== Arabidopsis thaliana MIC10, MICOS complex subunit MIC10 ==

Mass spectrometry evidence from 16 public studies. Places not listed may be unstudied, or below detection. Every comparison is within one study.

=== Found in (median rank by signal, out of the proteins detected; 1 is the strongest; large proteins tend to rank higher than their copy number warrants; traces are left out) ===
- whole plant | #2400 of 5600 (4 studies, 2000 to 3100)
- cultured cells | #2300 of 5100 (2 studies, 2300 to 2400)
- seed | #3000 of 7800 (1 study)
- leaf | #2100 of 3300 (2 studies, 1900 to 2400)
- seedling | #3300 of 6300 (3 studies, 1700 to 3800)

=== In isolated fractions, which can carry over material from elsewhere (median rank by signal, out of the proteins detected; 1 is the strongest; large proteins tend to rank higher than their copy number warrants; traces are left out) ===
- leaf, thylakoid membranes | #590 of 2000 (1 study)
- root, plasma membrane | #1300 of 4800 (1 study)

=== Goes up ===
- pNHP2 line vs wild type [leaves of 28-day-old Arabidopsis thaliana plants]: quantified only in pNHP2 (n=3)

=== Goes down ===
- nitrogen starvation vs control with nitrogen [Arabidopsis thaliana Col-0 plants]: 1.5x (n=4)
- nitrogen starvation vs control with nitrogen, in atg5 knockout [Arabidopsis thaliana plants]: 1.7x (n=4)
- nitrogen starvation vs control with nitrogen, in atg8 nine-gene mutant [Arabidopsis thaliana plants]: 2.3x (n=4)

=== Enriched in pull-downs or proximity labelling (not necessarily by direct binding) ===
- MTF BirA mitochondrial pull-down vs wild-type control pull-down [streptavidin pull-downs of mitochondria from Arabidopsis thaliana root cell cultures]: 2.3x (n=3)